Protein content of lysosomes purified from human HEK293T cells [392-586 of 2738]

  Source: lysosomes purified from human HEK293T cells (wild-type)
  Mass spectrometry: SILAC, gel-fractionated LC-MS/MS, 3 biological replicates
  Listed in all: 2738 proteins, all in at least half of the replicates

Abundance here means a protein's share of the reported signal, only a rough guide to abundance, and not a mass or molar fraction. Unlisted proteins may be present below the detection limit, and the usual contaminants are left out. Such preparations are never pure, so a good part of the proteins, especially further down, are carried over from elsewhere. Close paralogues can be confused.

| rank | gene | protein | share (%) | detected in |
| --- | --- | --- | --- | --- |
| 392 | COLGALT1 | Procollagen galactosyltransferase 1 | 0.042 | 3/3 |
| 393 | PSMC3 | 26S proteasome regulatory subunit 6A | 0.042 | 3/3 |
| 394 | CCT3 | T-complex protein 1 subunit gamma | 0.042 | 3/3 |
| 395 | PPP1CA | Serine/threonine-protein phosphatase PP1-alpha catalytic subunit | 0.042 | 3/3 |
| 396 | TMEM109 | Voltage-gated monoatomic cation channel TMEM109 | 0.042 | 3/3 |
| 397 | WDR6 | tRNA (34-2'-O)-methyltransferase regulator WDR6 | 0.041 | 3/3 |
| 398 | ACADM | Medium-chain specific acyl-CoA dehydrogenase, mitochondrial | 0.041 | 3/3 |
| 399 | SMARCA5 | SWI/SNF-related matrix-associated actin-dependent regulator of chromatin subfamily A member 5 | 0.041 | 3/3 |
| 400 | TOP1 | DNA topoisomerase 1 | 0.041 | 3/3 |
| 401 | AIFM1 | Apoptosis-inducing factor 1, mitochondrial | 0.041 | 3/3 |
| 402 | LBR | Delta(14)-sterol reductase LBR | 0.041 | 3/3 |
| 403 | DNAJC9 | DnaJ homolog subfamily C member 9 | 0.041 | 3/3 |
| 404 | CXADR | Coxsackievirus and adenovirus receptor | 0.041 | 3/3 |
| 405 | HNRNPC | Heterogeneous nuclear ribonucleoproteins C1/C2 | 0.04 | 3/3 |
| 406 | IQGAP1 | Ras GTPase-activating-like protein IQGAP1 | 0.04 | 3/3 |
| 407 | EIF3G | Eukaryotic translation initiation factor 3 subunit G | 0.04 | 3/3 |
| 408 | HADHA | Trifunctional enzyme subunit alpha, mitochondrial | 0.04 | 3/3 |
| 409 | PDHA1 | Pyruvate dehydrogenase E1 component subunit alpha, somatic form, mitochondrial | 0.039 | 3/3 |
| 410 | SMC1A | Structural maintenance of chromosomes protein 1A | 0.039 | 3/3 |
| 411 | ABCC10 | ATP-binding cassette sub-family C member 10 | 0.039 | 3/3 |
| 412 | NUP93 | Nuclear pore complex protein Nup93 | 0.038 | 3/3 |
| 413 | RPL4 | Large ribosomal subunit protein uL4 | 0.038 | 3/3 |
| 414 | GPC3 | Glypican-3 | 0.038 | 3/3 |
| 415 | RPL13 | Large ribosomal subunit protein eL13 | 0.038 | 3/3 |
| 416 | STXBP1 | Syntaxin-binding protein 1 | 0.038 | 3/3 |
| 417 | NSF | Vesicle-fusing ATPase | 0.037 | 3/3 |
| 418 | ARSB | Arylsulfatase B | 0.037 | 3/3 |
| 419 | RRAS2 | Ras-related protein R-Ras2 | 0.037 | 3/3 |
| 420 | TMEM33 | Transmembrane protein 33 | 0.037 | 3/3 |
| 421 | RNF167 | E3 ubiquitin-protein ligase RNF167 | 0.037 | 3/3 |
| 422 | PAICS | Bifunctional phosphoribosylaminoimidazole carboxylase/phosphoribosylaminoimidazole succinocarboxamide synthetase | 0.037 | 3/3 |
| 423 | GLG1 | Golgi apparatus protein 1 | 0.037 | 3/3 |
| 424 | RPL6 | Large ribosomal subunit protein eL6 | 0.037 | 3/3 |
| 425 | CPNE3 | Copine-3 | 0.037 | 3/3 |
| 426 | CREG1 | Protein CREG1 | 0.037 | 3/3 |
| 427 | CSNK1G2 | Casein kinase I isoform gamma-2 | 0.037 | 3/3 |
| 428 | UQCRC2 | Cytochrome b-c1 complex subunit 2, mitochondrial | 0.037 | 3/3 |
| 429 | VAMP2 | Vesicle-associated membrane protein 2 | 0.037 | 3/3 |
| 430 | CCT5 | T-complex protein 1 subunit epsilon | 0.037 | 3/3 |
| 431 | TKT | Transketolase | 0.036 | 3/3 |
| 432 | FAM234B | Protein FAM234B | 0.036 | 3/3 |
| 433 | TLN1 | Talin-1 | 0.036 | 3/3 |
| 434 | TOMM40 | Mitochondrial import receptor subunit TOM40 homolog | 0.036 | 3/3 |
| 435 | SLC38A1 | Sodium-coupled neutral amino acid symporter 1 | 0.036 | 3/3 |
| 436 | DNM2 | Dynamin-2 | 0.036 | 3/3 |
| 437 | AP3B1 | AP-3 complex subunit beta-1 | 0.036 | 3/3 |
| 438 | HACD3 | Very-long-chain (3R)-3-hydroxyacyl-CoA dehydratase 3 | 0.036 | 3/3 |
| 439 | PTPRF | Receptor-type tyrosine-protein phosphatase F | 0.036 | 3/3 |
| 440 | HSD17B12 | Very-long-chain 3-oxoacyl-CoA reductase | 0.036 | 3/3 |
| 441 | APH1A | Gamma-secretase subunit APH-1A | 0.036 | 3/3 |
| 442 | SYNGR1 | Synaptogyrin-1 | 0.036 | 3/3 |
| 443 | RYK | Tyrosine-protein kinase RYK | 0.036 | 3/3 |
| 444 | PCBP1 | Poly(rC)-binding protein 1 | 0.036 | 3/3 |
| 445 | OCLN | Occludin | 0.035 | 3/3 |
| 446 | ATP5PO | ATP synthase peripheral stalk subunit OSCP, mitochondrial | 0.035 | 3/3 |
| 447 | DLD | Dihydrolipoyl dehydrogenase, mitochondrial | 0.035 | 3/3 |
| 448 | RPL11 | Large ribosomal subunit protein uL5 | 0.035 | 3/3 |
| 449 | SIAE | Sialate O-acetylesterase | 0.035 | 3/3 |
| 450 | RAN | GTP-binding nuclear protein Ran | 0.035 | 3/3 |
| 451 | RPS4X | Small ribosomal subunit protein eS4, X isoform | 0.035 | 3/3 |
| 452 | HPSE | Heparanase | 0.035 | 3/3 |
| 453 | TMEM9 | Proton-transporting V-type ATPase complex assembly regulator TMEM9 | 0.034 | 3/3 |
| 454 | AP1M1 | AP-1 complex subunit mu-1 | 0.034 | 3/3 |
| 455 | SCD | Stearoyl-CoA desaturase | 0.034 | 3/3 |
| 456 | EIF3E | Eukaryotic translation initiation factor 3 subunit E | 0.034 | 3/3 |
| 457 | SFXN1 | Sideroflexin-1 | 0.034 | 3/3 |
| 458 | RPSA | Small ribosomal subunit protein uS2 | 0.034 | 3/3 |
| 459 | RPL18 | Large ribosomal subunit protein eL18 | 0.034 | 3/3 |
| 460 | APEX1 | DNA repair nuclease/redox regulator APEX1 | 0.033 | 3/3 |
| 461 | KTN1 | Kinectin | 0.033 | 3/3 |
| 462 | GUSB | Beta-glucuronidase | 0.033 | 3/3 |
| 463 | ABCB1 | ATP-dependent translocase ABCB1 | 0.033 | 3/3 |
| 464 | RAB21 | Ras-related protein Rab-21 | 0.033 | 3/3 |
| 465 | SLC6A15 | Sodium-dependent neutral amino acid transporter B(0)AT2 | 0.033 | 3/3 |
| 466 | GIGYF2 | GRB10-interacting GYF protein 2 | 0.033 | 3/3 |
| 467 | TYK2 | Non-receptor tyrosine-protein kinase TYK2 | 0.033 | 3/3 |
| 468 | APLP2 | Amyloid beta precursor like protein 2 | 0.033 | 3/3 |
| 469 | CKAP5 | Cytoskeleton-associated protein 5 | 0.032 | 3/3 |
| 470 | SLC39A14 | Metal cation symporter ZIP14 | 0.032 | 3/3 |
| 471 | RRAGC | Ras-related GTP-binding protein C | 0.032 | 3/3 |
| 472 | DAD1 | Dolichyl-diphosphooligosaccharide--protein glycosyltransferase subunit DAD1 | 0.032 | 3/3 |
| 473 | HMGA1 | High mobility group protein HMG-I/HMG-Y | 0.032 | 3/3 |
| 474 | UQCRC1 | Cytochrome b-c1 complex subunit 1, mitochondrial | 0.032 | 3/3 |
| 475 | HNRNPK | Heterogeneous nuclear ribonucleoprotein K | 0.032 | 3/3 |
| 476 | CDK1 | Cyclin-dependent kinase 1 | 0.032 | 3/3 |
| 477 | TPBG | Trophoblast glycoprotein | 0.032 | 3/3 |
| 478 | PA2G4 | Proliferation-associated protein 2G4 | 0.032 | 3/3 |
| 479 | RNF13 | E3 ubiquitin-protein ligase RNF13 | 0.032 | 3/3 |
| 480 | PTPN1 | Tyrosine-protein phosphatase non-receptor type 1 | 0.031 | 3/3 |
| 481 | SRPRB | Signal recognition particle receptor subunit beta | 0.031 | 3/3 |
| 482 | SMC3 | Structural maintenance of chromosomes protein 3 | 0.031 | 3/3 |
| 483 | IFNGR1 | Interferon gamma receptor 1 | 0.031 | 3/3 |
| 484 | MON1B | Vacuolar fusion protein MON1 homolog B | 0.031 | 3/3 |
| 485 | CAPZA2 | F-actin-capping protein subunit alpha-2 | 0.031 | 3/3 |
| 486 | CAPZB | F-actin-capping protein subunit beta | 0.031 | 3/3 |
| 487 | RPL7 | Large ribosomal subunit protein uL30 | 0.031 | 3/3 |
| 488 | PCM1 | Pericentriolar material 1 protein | 0.031 | 3/3 |
| 489 | POFUT1 | GDP-fucose protein O-fucosyltransferase 1 | 0.031 | 3/3 |
| 490 | CKMT1A | Creatine kinase U-type, mitochondrial | 0.031 | 3/3 |
| 491 | ST13 | Hsc70-interacting protein | 0.031 | 3/3 |
| 492 | FEN1 | Flap endonuclease 1 | 0.03 | 3/3 |
| 493 | AMOT | Angiomotin | 0.03 | 3/3 |
| 494 | PSMB5 | Proteasome subunit beta type-5 | 0.03 | 3/3 |
| 495 | AP1B1 | AP-1 complex subunit beta-1 | 0.03 | 3/3 |
| 496 | PSEN2 | Presenilin-2 | 0.03 | 3/3 |
| 497 | DDB1 | DNA damage-binding protein 1 | 0.03 | 3/3 |
| 498 | RPL19 | Large ribosomal subunit protein eL19 | 0.029 | 3/3 |
| 499 | CHMP2B | Charged multivesicular body protein 2b | 0.029 | 3/3 |
| 500 | ATRAID | All-trans retinoic acid-induced differentiation factor | 0.029 | 3/3 |
| 501 | ENPP4 | Bis(5'-adenosyl)-triphosphatase ENPP4 | 0.029 | 3/3 |
| 502 | YWHAB | 14-3-3 protein beta/alpha | 0.029 | 3/3 |
| 503 | SLC38A2 | Sodium-coupled neutral amino acid symporter 2 | 0.029 | 3/3 |
| 504 | IDH3A | Isocitrate dehydrogenase [NAD] subunit alpha, mitochondrial | 0.029 | 3/3 |
| 505 | WBP2 | WW domain-binding protein 2 | 0.029 | 3/3 |
| 506 | RANBP1 | Ran-specific GTPase-activating protein | 0.029 | 3/3 |
| 507 | RPL3 | Large ribosomal subunit protein uL3 | 0.029 | 3/3 |
| 508 | LDLR | Low-density lipoprotein receptor | 0.029 | 3/3 |
| 509 | RHOA | Transforming protein RhoA | 0.029 | 3/3 |
| 510 | ATIC | Bifunctional purine biosynthesis protein ATIC | 0.029 | 3/3 |
| 511 | SNX9 | Sorting nexin-9 | 0.029 | 3/3 |
| 512 | SPG21 | Maspardin | 0.028 | 3/3 |
| 513 | FLNB | Filamin-B | 0.028 | 3/3 |
| 514 | CYCS | Cytochrome c | 0.028 | 3/3 |
| 515 | PANX1 | Pannexin-1 | 0.028 | 3/3 |
| 516 | ARF3 | ADP-ribosylation factor 3 | 0.028 | 3/3 |
| 517 | PTPRS | Receptor-type tyrosine-protein phosphatase S | 0.028 | 3/3 |
| 518 | SLC17A5 | Sialin | 0.028 | 3/3 |
| 519 | IMMT | MICOS complex subunit MIC60 | 0.028 | 3/3 |
| 520 | EPHA4 | Ephrin type-A receptor 4 | 0.028 | 3/3 |
| 521 | STMN1 | Stathmin | 0.028 | 3/3 |
| 522 | CHD4 | Chromodomain-helicase-DNA-binding protein 4 | 0.028 | 3/3 |
| 523 | ATP13A2 | Polyamine-transporting ATPase 13A2 | 0.028 | 3/3 |
| 524 | FMNL2 | Formin-like protein 2 | 0.028 | 3/3 |
| 525 | ATP5F1D | ATP synthase F(1) complex subunit delta, mitochondrial | 0.028 | 3/3 |
| 526 | RBMX | RNA-binding motif protein, X chromosome | 0.028 | 3/3 |
| 527 | RTN4 | Reticulon-4 | 0.028 | 3/3 |
| 528 | AGRN | Agrin | 0.028 | 3/3 |
| 529 | NUDC | Nuclear migration protein nudC | 0.028 | 3/3 |
| 530 | TSG101 | Tumor susceptibility gene 101 protein | 0.027 | 3/3 |
| 531 | RB1CC1 | RB1-inducible coiled-coil protein 1 | 0.027 | 3/3 |
| 532 | SCAMP1 | Secretory carrier-associated membrane protein 1 | 0.027 | 3/3 |
| 533 | STUB1 | E3 ubiquitin-protein ligase CHIP | 0.027 | 3/3 |
| 534 | BORCS7 | BLOC-1-related complex subunit 7 | 0.027 | 2/3 |
| 535 | GTF2I | General transcription factor II-I | 0.027 | 3/3 |
| 536 | GCN1 | Stalled ribosome sensor GCN1 | 0.027 | 3/3 |
| 537 | PSMB1 | Proteasome subunit beta type-1 | 0.027 | 3/3 |
| 538 | DIP2B | Disco-interacting protein 2 homolog B | 0.027 | 3/3 |
| 539 | SACS | Sacsin | 0.027 | 3/3 |
| 540 | PCBP2 | Poly(rC)-binding protein 2 | 0.027 | 3/3 |
| 541 | SUMO3 | Small ubiquitin-related modifier 3 | 0.027 | 2/3 |
| 542 | ACTR3 | Actin-related protein 3 | 0.027 | 3/3 |
| 543 | PCNA | Proliferating cell nuclear antigen | 0.026 | 3/3 |
| 544 | LRP6 | Low-density lipoprotein receptor-related protein 6 | 0.026 | 3/3 |
| 545 | FKBP2 | Peptidyl-prolyl cis-trans isomerase FKBP2 | 0.026 | 2/3 |
| 546 | SUPT16H | FACT complex subunit SPT16 | 0.026 | 3/3 |
| 547 | VAT1 | Synaptic vesicle membrane protein VAT-1 homolog | 0.026 | 3/3 |
| 548 | NCOA4 | Nuclear receptor coactivator 4 | 0.026 | 3/3 |
| 549 | CTSC | Dipeptidyl peptidase 1 | 0.026 | 3/3 |
| 550 | AAAS | Aladin | 0.026 | 3/3 |
| 551 | ATP5PB | ATP synthase peripheral stalk subunit b, mitochondrial | 0.026 | 3/3 |
| 552 | MARCKS | Myristoylated alanine-rich C-kinase substrate | 0.026 | 3/3 |
| 553 | PGD | 6-phosphogluconate dehydrogenase, decarboxylating | 0.026 | 3/3 |
| 554 | DPM1 | Dolichol-phosphate mannosyltransferase subunit 1 | 0.026 | 3/3 |
| 555 | SEPTIN6 | Septin-6 | 0.026 | 3/3 |
| 556 | SLC12A2 | Solute carrier family 12 member 2 | 0.026 | 3/3 |
| 557 | ATP6AP2 | Renin receptor | 0.026 | 3/3 |
| 558 | MYL6 | Myosin light polypeptide 6 | 0.026 | 3/3 |
| 559 | GOLGA7 | Golgin subfamily A member 7 | 0.026 | 3/3 |
| 560 | RAB18 | Ras-related protein Rab-18 | 0.026 | 3/3 |
| 561 | TIMM44 | Mitochondrial import inner membrane translocase subunit TIM44 | 0.025 | 3/3 |
| 562 | SLC38A9 | Neutral amino acid transporter 9 | 0.025 | 3/3 |
| 563 | IKBIP | Inhibitor of nuclear factor kappa-B kinase-interacting protein | 0.025 | 3/3 |
| 564 | ARSA | Arylsulfatase A | 0.025 | 3/3 |
| 565 | ACVR1B | Activin receptor type-1B | 0.025 | 3/3 |
| 566 | BNIP1 | Vesicle transport protein SEC20 | 0.025 | 3/3 |
| 567 | VPS16 | Vacuolar protein sorting-associated protein 16 homolog | 0.025 | 3/3 |
| 568 | NHLRC3 | NHL repeat-containing protein 3 | 0.025 | 3/3 |
| 569 | DLST | Dihydrolipoyllysine-residue succinyltransferase component of 2-oxoglutarate dehydrogenase complex, mitochondrial | 0.025 | 3/3 |
| 570 | KCT2 | Keratinocyte-associated transmembrane protein 2 | 0.025 | 3/3 |
| 571 | ITM2B | Integral membrane protein 2B | 0.025 | 3/3 |
| 572 | RPS3 | Small ribosomal subunit protein uS3 | 0.025 | 3/3 |
| 573 | RPS18 | Small ribosomal subunit protein uS13 | 0.025 | 3/3 |
| 574 | NUP210 | Nuclear pore membrane glycoprotein 210 | 0.025 | 3/3 |
| 575 | LETM1 | Mitochondrial proton/calcium exchanger protein | 0.024 | 3/3 |
| 576 | LONP1 | Lon protease homolog, mitochondrial | 0.024 | 3/3 |
| 577 | TMEM268 | Transmembrane protein 268 | 0.024 | 3/3 |
| 578 | ATAD3B | ATPase family AAA domain-containing protein 3B | 0.024 | 2/3 |
| 579 | DMD | Dystrophin | 0.024 | 3/3 |
| 580 | GOSR1 | Golgi SNAP receptor complex member 1 | 0.024 | 3/3 |
| 581 | ATP5PD | ATP synthase peripheral stalk subunit d, mitochondrial | 0.024 | 3/3 |
| 582 | ESYT2 | Extended synaptotagmin-2 | 0.024 | 3/3 |
| 583 | FYCO1 | FYVE and coiled-coil domain-containing protein 1 | 0.024 | 3/3 |
| 584 | MFF | Mitochondrial fission factor | 0.024 | 3/3 |
| 585 | TUBB4B | Tubulin beta-4B chain | 0.024 | 3/3 |
| 586 | TJP1 | Tight junction protein 1 | 0.024 | 3/3 |